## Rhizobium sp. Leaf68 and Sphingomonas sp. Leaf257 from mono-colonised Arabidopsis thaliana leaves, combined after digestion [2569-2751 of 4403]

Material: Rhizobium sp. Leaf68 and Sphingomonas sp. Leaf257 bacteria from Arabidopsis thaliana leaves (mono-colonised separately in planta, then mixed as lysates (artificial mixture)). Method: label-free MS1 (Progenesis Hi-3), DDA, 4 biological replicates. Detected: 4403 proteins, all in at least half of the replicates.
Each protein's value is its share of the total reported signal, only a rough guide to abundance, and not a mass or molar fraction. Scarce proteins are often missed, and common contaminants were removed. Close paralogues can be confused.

rank,id,protein,matched_species,share (ppm)
2569,1736231.3.peg.2712,hypothetical protein,Rhizobium sp. Leaf68,22
2570,1736309.3.peg.3764,Organic hydroperoxide resistance transcriptional regulator,Sphingomonas sp. Leaf257,22
2571,1736231.3.peg.990,FIG043197: Inositol monophosphatase family protein,Rhizobium sp. Leaf68,22
2572,1736231.3.peg.3862,"Peptidase M20D, amidohydrolase",Rhizobium sp. Leaf68,22
2573,1736231.3.peg.744,Heavy metal resistance transcriptional regulator HmrR,Rhizobium sp. Leaf68,22
2574,1736309.3.peg.3924,Phosphoenolpyruvate synthase regulatory protein,Sphingomonas sp. Leaf257,22
2575,1736231.3.peg.3289,Ribonucleotide reductase transcriptional regulator NrdR,Rhizobium sp. Leaf68,22
2576,1736309.3.peg.3509,Spermidine synthase (EC 2.5.1.16),Sphingomonas sp. Leaf257,22
2577,1736309.3.peg.3117,deoxyribodipyrimidine photolyase-related protein,Sphingomonas sp. Leaf257,22
2578,1736231.3.peg.2481,"Oligopeptide ABC transporter, ATP-binding protein OppD (TC 3.A.1.5.1) / Oligopeptide ABC transporter, ATP-binding protein OppF (TC 3.A.1.5.1)",Rhizobium sp. Leaf68,22
2579,1736231.3.peg.2546,"ABC transporter, ATP-binding protein (cluster 1, maltose/g3p/polyamine/iron)",Rhizobium sp. Leaf68,22
2580,1736231.3.peg.3418,BUG/TctC family periplasmic protein,Rhizobium sp. Leaf68,22
2581,1736231.3.peg.171,Nucleoside triphosphate pyrophosphohydrolase MazG (EC 3.6.1.8),Rhizobium sp. Leaf68,22
2582,1736309.3.peg.3257,Glycerophosphoryl diester phosphodiesterase (EC 3.1.4.46) periplasmic (secreted in GramPositives),Sphingomonas sp. Leaf257,22
2583,1736231.3.peg.267,3-oxoacyl-[acyl-carrier-protein] synthase II (EC 2.3.1.41),Rhizobium sp. Leaf68,22
2584,1736231.3.peg.3885,,Rhizobium sp. Leaf68,22
2585,1736309.3.peg.2399,hypothetical protein,Sphingomonas sp. Leaf257,22
2586,1736231.3.peg.3319,Allophanate hydrolase 2 subunit 1 (EC 3.5.1.54) / Allophanate hydrolase 2 subunit 2 (EC 3.5.1.54),Rhizobium sp. Leaf68,22
2587,1736231.3.peg.4639,GTP-binding protein EngB,Rhizobium sp. Leaf68,22
2588,1736231.3.peg.1734,hypothetical protein,Rhizobium sp. Leaf68,21
2589,1736231.3.peg.4561,hypothetical protein,Rhizobium sp. Leaf68,21
2590,1736231.3.peg.4075,Glucose-1-phosphate cytidylyltransferase (EC 2.7.7.33),Rhizobium sp. Leaf68,21
2591,1736309.3.peg.1856,beta-N-acetylglucosaminidase (EC 3.2.1.52),Sphingomonas sp. Leaf257,21
2592,1736231.3.peg.2901,hypothetical protein,Rhizobium sp. Leaf68,21
2593,1736231.3.peg.1437,"ABC transporter, ATP-binding protein (cluster 1, maltose/g3p/polyamine/iron)",Rhizobium sp. Leaf68,21
2594,1736309.3.peg.3592,hypothetical protein,Sphingomonas sp. Leaf257,21
2595,1736309.3.peg.2192,hypothetical protein,Sphingomonas sp. Leaf257,21
2596,1736231.3.peg.158,Msr0042 protein,Rhizobium sp. Leaf68,21
2597,1736231.3.peg.4474,Signal transduction histidine kinase CheA,Rhizobium sp. Leaf68,21
2598,1736231.3.peg.3659,"ABC transporter, ATP-binding protein (cluster 5, nickel/peptides/opines) / ABC transporter, ATP-binding protein (cluster 5, nickel/peptides/opines)",Rhizobium sp. Leaf68,21
2599,1736231.3.peg.1941,"5,10-methylenetetrahydrofolate reductase (EC 1.5.1.20)",Rhizobium sp. Leaf68,21
2600,1736231.3.peg.3299,DNA topoisomerase IV subunit A (EC 5.99.1.3),Rhizobium sp. Leaf68,21
2601,1736309.3.peg.2963,"LSU ribosomal protein L32p @ LSU ribosomal protein L32p, zinc-dependent",Sphingomonas sp. Leaf257,21
2602,1736309.3.peg.65,UDP-N-acetyl-D-mannosamine dehydrogenase (EC 1.1.1.336),Sphingomonas sp. Leaf257,21
2603,1736231.3.peg.739,UPF0061 protein YdiU,Rhizobium sp. Leaf68,21
2604,1736231.3.peg.3766,Chorismate mutase I (EC 5.4.99.5),Rhizobium sp. Leaf68,21
2605,1736309.3.peg.4266,hypothetical protein,Sphingomonas sp. Leaf257,21
2606,1736231.3.peg.4519,Dihydroorotate dehydrogenase (quinone) (EC 1.3.5.2),Rhizobium sp. Leaf68,21
2607,1736231.3.peg.1040,23S rRNA (uridine(2552)-2'-O)-methyltransferase (EC 2.1.1.166),Rhizobium sp. Leaf68,21
2608,1736231.3.peg.3708,YciL protein,Rhizobium sp. Leaf68,21
2609,1736309.3.peg.3230,"Domain often clustered or fused with uracil-DNA glycosylase / Uracil-DNA glycosylase, putative family 6 (EC 3.2.2.27)",Sphingomonas sp. Leaf257,21
2610,1736309.3.peg.2928,hypothetical protein,Sphingomonas sp. Leaf257,21
2611,1736309.3.peg.2217,hypothetical protein,Sphingomonas sp. Leaf257,21
2612,1736231.3.peg.4179,"Lipid A phosphoethanolamine transferase, putative",Rhizobium sp. Leaf68,21
2613,1736309.3.peg.142,Transglutaminase-like,Sphingomonas sp. Leaf257,21
2614,1736309.3.peg.1098,hypothetical protein,Sphingomonas sp. Leaf257,21
2615,1736309.3.peg.3108,FMN adenylyltransferase (EC 2.7.7.2) / Riboflavin kinase (EC 2.7.1.26),Sphingomonas sp. Leaf257,21
2616,1736231.3.peg.1658,hypothetical protein,Rhizobium sp. Leaf68,21
2617,1736231.3.peg.1483,Predicted N-formylglutamate amidohydrolase,Rhizobium sp. Leaf68,21
2618,1736231.3.peg.2198,Multimodular transpeptidase-transglycosylase (EC 2.4.1.129) (EC 3.4.-.-),Rhizobium sp. Leaf68,21
2619,1736309.3.peg.3420,SAM-dependent methyltransferase,Sphingomonas sp. Leaf257,21
2620,1736309.3.peg.3438,16 kDa heat shock protein A,Sphingomonas sp. Leaf257,21
2621,1736231.3.peg.2424,FIG00899427: hypothetical protein,Rhizobium sp. Leaf68,21
2622,1736309.3.peg.3518,Rrf2-linked NADH-flavin reductase,Sphingomonas sp. Leaf257,21
2623,1736309.3.peg.3974,Glutamyl-tRNA(Gln) synthetase (EC 6.1.1.24),Sphingomonas sp. Leaf257,21
2624,1736309.3.peg.3801,hypothetical protein,Sphingomonas sp. Leaf257,21
2625,1736231.3.peg.269,Acyl carrier protein,Rhizobium sp. Leaf68,21
2626,1736231.3.peg.1112,Flagellin protein FlaA,Rhizobium sp. Leaf68,21
2627,1736231.3.peg.2486,Aerobic glycerol-3-phosphate dehydrogenase (EC 1.1.5.3),Rhizobium sp. Leaf68,21
2628,1736231.3.peg.969,,Rhizobium sp. Leaf68,21
2629,1736231.3.peg.3093,"ABC transporter, ATP-binding protein (cluster 5, nickel/peptides/opines) / ABC transporter, ATP-binding protein (cluster 5, nickel/peptides/opines)",Rhizobium sp. Leaf68,21
2630,1736309.3.peg.1830,Lactoylglutathione lyase and related lyases,Sphingomonas sp. Leaf257,21
2631,1736309.3.peg.1816,tRNA dimethylallyltransferase (EC 2.5.1.75),Sphingomonas sp. Leaf257,20
2632,1736309.3.peg.3664,SOS-response repressor and protease LexA (EC 3.4.21.88),Sphingomonas sp. Leaf257,20
2633,1736309.3.peg.455,hypothetical protein,Sphingomonas sp. Leaf257,20
2634,1736309.3.peg.1745,Diaminopimelate decarboxylase (EC 4.1.1.20),Sphingomonas sp. Leaf257,20
2635,1736231.3.peg.3890,16S rRNA (cytosine(967)-C(5))-methyltransferase (EC 2.1.1.176),Rhizobium sp. Leaf68,20
2636,1736231.3.peg.801,"Oxidoreductase, short-chain dehydrogenase/reductase family",Rhizobium sp. Leaf68,20
2637,1736231.3.peg.587,Proline iminopeptidase (EC 3.4.11.5),Rhizobium sp. Leaf68,20
2638,1736309.3.peg.180,UPF0118 membrane protein Mext_3812,Sphingomonas sp. Leaf257,20
2639,1736231.3.peg.4174,1-pyrroline-4-hydroxy-2-carboxylate deaminase (EC 3.5.4.22),Rhizobium sp. Leaf68,20
2640,1736309.3.peg.490,"Inner membrane protein YihY, formerly thought to be RNase BN",Sphingomonas sp. Leaf257,20
2641,1736231.3.peg.553,SSU rRNA (adenine(1518)-N(6)/adenine(1519)-N(6))-dimethyltransferase (EC 2.1.1.182),Rhizobium sp. Leaf68,20
2642,1736309.3.peg.1467,D-mannonate oxidoreductase (EC 1.1.1.57),Sphingomonas sp. Leaf257,20
2643,1736309.3.peg.3739,Glycosyltransferase,Sphingomonas sp. Leaf257,20
2644,1736309.3.peg.209,Phosphatidylserine decarboxylase (EC 4.1.1.65),Sphingomonas sp. Leaf257,20
2645,1736309.3.peg.889,hypothetical protein,Sphingomonas sp. Leaf257,20
2646,1736309.3.peg.2966,Integration host factor alpha subunit,Sphingomonas sp. Leaf257,20
2647,1736231.3.peg.58,Beta-mannosidase (EC 3.2.1.25),Rhizobium sp. Leaf68,20
2648,1736231.3.peg.3931,"Phosphocarrier protein, nitrogen regulation associated",Rhizobium sp. Leaf68,20
2649,1736309.3.peg.3729,hypothetical protein,Sphingomonas sp. Leaf257,20
2650,1736309.3.peg.2390,Metal-dependent hydrolases of the beta-lactamase superfamily I,Sphingomonas sp. Leaf257,20
2651,1736231.3.peg.1372,"Efflux ABC transporter, permease/ATP-binding protein",Rhizobium sp. Leaf68,20
2652,1736231.3.peg.4503,Enoyl-CoA hydratase [isoleucine degradation] (EC 4.2.1.17) / 3-hydroxyacyl-CoA dehydrogenase (EC 1.1.1.35) / 3-hydroxybutyryl-CoA epimerase (EC 5.1.2.3),Rhizobium sp. Leaf68,20
2653,1736231.3.peg.1785,FIG139612: Possible conserved membrane protein,Rhizobium sp. Leaf68,20
2654,1736231.3.peg.3411,2-hydroxymuconic semialdehyde hydrolase (EC 3.7.1.9),Rhizobium sp. Leaf68,20
2655,1736231.3.peg.1044,Acetoacetyl-CoA synthetase (EC 6.2.1.16),Rhizobium sp. Leaf68,20
2656,1736309.3.peg.1501,Trehalase (EC 3.2.1.28),Sphingomonas sp. Leaf257,20
2657,1736231.3.peg.2147,hypothetical protein,Rhizobium sp. Leaf68,20
2658,1736309.3.peg.3917,Phosphohistidine phosphatase SixA,Sphingomonas sp. Leaf257,20
2659,1736309.3.peg.2120,hypothetical protein,Sphingomonas sp. Leaf257,20
2660,1736309.3.peg.4022,Methionine aminopeptidase (EC 3.4.11.18),Sphingomonas sp. Leaf257,20
2661,1736231.3.peg.329,hypothetical protein,Rhizobium sp. Leaf68,20
2662,1736309.3.peg.1236,hypothetical protein,Sphingomonas sp. Leaf257,20
2663,1736231.3.peg.583,Cysteinyl-tRNA synthetase (EC 6.1.1.16),Rhizobium sp. Leaf68,20
2664,1736231.3.peg.1505,Uncharacterized MFS-type transporter,Rhizobium sp. Leaf68,20
2665,1736231.3.peg.2578,hypothetical protein,Rhizobium sp. Leaf68,20
2666,1736231.3.peg.850,Malate:quinone oxidoreductase (EC 1.1.5.4),Rhizobium sp. Leaf68,20
2667,1736231.3.peg.3137,Diadenosine tetraphosphate (Ap4A) hydrolase and other HIT family hydrolases,Rhizobium sp. Leaf68,19
2668,1736309.3.peg.3531,5'-nucleotidase SurE (EC 3.1.3.5),Sphingomonas sp. Leaf257,19
2669,1736231.3.peg.1747,hypothetical protein,Rhizobium sp. Leaf68,19
2670,1736309.3.peg.3284,hypothetical protein,Sphingomonas sp. Leaf257,19
2671,1736231.3.peg.1285,hypothetical protein,Rhizobium sp. Leaf68,19
2672,1736309.3.peg.3835,"Cytochrome oxidase biogenesis protein Surf1, facilitates heme A insertion",Sphingomonas sp. Leaf257,19
2673,1736231.3.peg.1608,"3'(2'),5'-bisphosphate nucleotidase (EC 3.1.3.7)",Rhizobium sp. Leaf68,19
2674,1736309.3.peg.949,Flagellin protein FlaA,Sphingomonas sp. Leaf257,19
2675,1736309.3.peg.4028,Uncharacterized MFS-type transporter,Sphingomonas sp. Leaf257,19
2676,1736231.3.peg.3466,,Rhizobium sp. Leaf68,19
2677,1736231.3.peg.1799,tRNA (cytidine(34)-2'-O)-methyltransferase (EC 2.1.1.207),Rhizobium sp. Leaf68,19
2678,1736231.3.peg.4620,Proton/glutamate symporter @ Sodium/glutamate symporter,Rhizobium sp. Leaf68,19
2679,1736309.3.peg.1398,Heat-inducible transcription repressor HrcA,Sphingomonas sp. Leaf257,19
2680,1736231.3.peg.168,Conserved hypothetical protein probably involved in sulfate reduction,Rhizobium sp. Leaf68,19
2681,1736231.3.peg.3154,Thymidine phosphorylase (EC 2.4.2.4),Rhizobium sp. Leaf68,19
2682,1736231.3.peg.2540,"Glucosamine-6-phosphate deaminase [isomerizing], alternative (EC 3.5.99.6)",Rhizobium sp. Leaf68,19
2683,1736231.3.peg.4016,probable sufite oxidase (EC 1.8.3.1),Rhizobium sp. Leaf68,19
2684,1736231.3.peg.1742,2-dehydro-3-deoxygluconokinase (EC 2.7.1.45),Rhizobium sp. Leaf68,19
2685,1736231.3.peg.4607,hypothetical protein,Rhizobium sp. Leaf68,19
2686,1736231.3.peg.3162,hypothetical protein,Rhizobium sp. Leaf68,19
2687,1736309.3.peg.3745,"Alpha-1,2-mannosidase",Sphingomonas sp. Leaf257,19
2688,1736231.3.peg.3795,D-2-hydroxyglutarate dehydrogenase (EC 1.1.99.2),Rhizobium sp. Leaf68,19
2689,1736231.3.peg.3633,"Peptidase, T4 family",Rhizobium sp. Leaf68,19
2690,1736309.3.peg.4066,Two-component system sensor histidine kinase SMc02367,Sphingomonas sp. Leaf257,19
2691,1736309.3.peg.1223,hypothetical protein,Sphingomonas sp. Leaf257,19
2692,1736231.3.peg.1093,Hypothetical protein DUF2948,Rhizobium sp. Leaf68,19
2693,1736231.3.peg.2987,"Oxidoreductase, short-chain dehydrogenase/reductase family",Rhizobium sp. Leaf68,19
2694,1736309.3.peg.683,FIG043197: Inositol monophosphatase family protein,Sphingomonas sp. Leaf257,19
2695,1736231.3.peg.4051,hypothetical protein,Rhizobium sp. Leaf68,19
2696,1736309.3.peg.2997,Acyl-CoA:1-acyl-sn-glycerol-3-phosphate acyltransferase (EC 2.3.1.51),Sphingomonas sp. Leaf257,19
2697,1736309.3.peg.2528,hypothetical protein,Sphingomonas sp. Leaf257,19
2698,1736231.3.peg.2891,hypothetical protein,Rhizobium sp. Leaf68,19
2699,1736309.3.peg.3280,Holliday junction ATP-dependent DNA helicase RuvA (EC 3.6.4.12),Sphingomonas sp. Leaf257,19
2700,1736231.3.peg.1340,,Rhizobium sp. Leaf68,19
2701,1736231.3.peg.3264,Pyrimidine monooxygenase RutA (EC 1.14.99.46),Rhizobium sp. Leaf68,19
2702,1736231.3.peg.3280,"ABC transporter, ATP-binding protein (cluster 1, maltose/g3p/polyamine/iron)",Rhizobium sp. Leaf68,19
2703,1736231.3.peg.3180,"LSU ribosomal protein L32p @ LSU ribosomal protein L32p, zinc-independent",Rhizobium sp. Leaf68,19
2704,1736309.3.peg.81,hypothetical protein,Sphingomonas sp. Leaf257,19
2705,1736231.3.peg.3835,Acetoacetyl-CoA reductase (EC 1.1.1.36),Rhizobium sp. Leaf68,19
2706,1736309.3.peg.2337,23S rRNA (uracil(1939)-C(5))-methyltransferase (EC 2.1.1.190),Sphingomonas sp. Leaf257,18
2707,1736231.3.peg.2764,Predicted rhamnulose-1-phosphate aldolase (EC 4.1.2.19) / Predicted lactaldehyde dehydrogenase (EC 1.2.1.22),Rhizobium sp. Leaf68,18
2708,1736309.3.peg.3354,Shikimate kinase I (EC 2.7.1.71),Sphingomonas sp. Leaf257,18
2709,1736231.3.peg.4117,hypothetical protein,Rhizobium sp. Leaf68,18
2710,1736231.3.peg.3098,Methylglyoxal synthase (EC 4.2.3.3),Rhizobium sp. Leaf68,18
2711,1736231.3.peg.2413,Uncharacterized monothiol glutaredoxin ycf64-like,Rhizobium sp. Leaf68,18
2712,1736231.3.peg.2694,Dihydrolipoamide dehydrogenase of branched-chain alpha-keto acid dehydrogenase (EC 1.8.1.4),Rhizobium sp. Leaf68,18
2713,1736309.3.peg.2488,Molybdopterin synthase catalytic subunit MoaE (EC 2.8.1.12),Sphingomonas sp. Leaf257,18
2714,1736231.3.peg.166,Oxidoreductase probably involved in sulfite reduction,Rhizobium sp. Leaf68,18
2715,1736309.3.peg.2944,FIG110192: hypothetical protein,Sphingomonas sp. Leaf257,18
2716,1736231.3.peg.570,Membrane fusion component of MSF-type tripartite multidrug efflux system,Rhizobium sp. Leaf68,18
2717,1736231.3.peg.3553,Beta-lactamase class C-like and penicillin binding proteins (PBPs) superfamily,Rhizobium sp. Leaf68,18
2718,1736231.3.peg.3430,D-mannonate oxidoreductase (EC 1.1.1.57),Rhizobium sp. Leaf68,18
2719,1736231.3.peg.974,2-dehydro-3-deoxygalactonokinase (EC 2.7.1.58),Rhizobium sp. Leaf68,18
2720,1736231.3.peg.2203,NAD kinase (EC 2.7.1.23),Rhizobium sp. Leaf68,18
2721,1736231.3.peg.56,NAD(P)H-hydrate epimerase (EC 5.1.99.6) / ADP-dependent (S)-NAD(P)H-hydrate dehydratase (EC 4.2.1.136),Rhizobium sp. Leaf68,18
2722,1736309.3.peg.1514,Ribosomal protein L11 methyltransferase,Sphingomonas sp. Leaf257,18
2723,1736231.3.peg.1517,Z-ring-associated protein ZapA,Rhizobium sp. Leaf68,18
2724,1736309.3.peg.3994,hypothetical protein,Sphingomonas sp. Leaf257,18
2725,1736309.3.peg.2201,"Glycosyl transferase, group 1",Sphingomonas sp. Leaf257,18
2726,1736231.3.peg.3434,FIG138056: a glutathione-dependent thiol reductase,Rhizobium sp. Leaf68,18
2727,1736231.3.peg.2718,FIG022979: MoxR-like ATPases,Rhizobium sp. Leaf68,18
2728,1736309.3.peg.2322,hypothetical protein,Sphingomonas sp. Leaf257,18
2729,1736231.3.peg.165,Ferredoxin--NADP(+) reductase (EC 1.18.1.2) @ Flavodoxin--NADP(+) reductase (EC 1.19.1.1),Rhizobium sp. Leaf68,18
2730,1736231.3.peg.3135,Nucleoid-associated protein YaaK,Rhizobium sp. Leaf68,18
2731,1736231.3.peg.2412,Putative polysaccharide deacetylase,Rhizobium sp. Leaf68,18
2732,1736231.3.peg.1462,D-arabinose-5-phosphate isomerase (EC 5.3.1.13),Rhizobium sp. Leaf68,18
2733,1736231.3.peg.4383,Hypoxanthine-guanine phosphoribosyltransferase (EC 2.4.2.8),Rhizobium sp. Leaf68,18
2734,1736309.3.peg.791,Enoyl-CoA hydratase (EC 4.2.1.17),Sphingomonas sp. Leaf257,18
2735,1736309.3.peg.2993,hypothetical protein,Sphingomonas sp. Leaf257,18
2736,1736231.3.peg.915,Pirin,Rhizobium sp. Leaf68,18
2737,1736309.3.peg.810,Aldose 1-epimerase (EC 5.1.3.3),Sphingomonas sp. Leaf257,18
2738,1736309.3.peg.3715,"DNA-binding response regulator GltR, controls specific porins for the entry of glucose",Sphingomonas sp. Leaf257,18
2739,1736231.3.peg.1049,Transcriptional regulator,Rhizobium sp. Leaf68,18
2740,1736309.3.peg.741,hypothetical protein,Sphingomonas sp. Leaf257,18
2741,1736231.3.peg.1599,Chromosome segregation ATPases,Rhizobium sp. Leaf68,18
2742,1736309.3.peg.1502,hypothetical protein,Sphingomonas sp. Leaf257,18
2743,1736309.3.peg.3928,DNA polymerase III epsilon subunit (EC 2.7.7.7),Sphingomonas sp. Leaf257,18
2744,1736231.3.peg.4102,Threonine dehydrogenase and related Zn-dependent dehydrogenases,Rhizobium sp. Leaf68,18
2745,1736231.3.peg.2653,"Periplasmic aromatic aldehyde oxidoreductase, molybdenum binding subunit YagR",Rhizobium sp. Leaf68,18
2746,1736309.3.peg.830,Hydroxymethylglutaryl-CoA lyase (EC 4.1.3.4),Sphingomonas sp. Leaf257,18
2747,1736309.3.peg.1901,hypothetical protein,Sphingomonas sp. Leaf257,18
2748,1736309.3.peg.2495,"Two-component transcriptional response regulator, AtoC family",Sphingomonas sp. Leaf257,18
2749,1736309.3.peg.1564,hypothetical protein,Sphingomonas sp. Leaf257,18
2750,1736309.3.peg.1657,hypothetical protein,Sphingomonas sp. Leaf257,18
2751,1736309.3.peg.2500,5'-methylthioadenosine phosphorylase (EC 2.4.2.28),Sphingomonas sp. Leaf257,18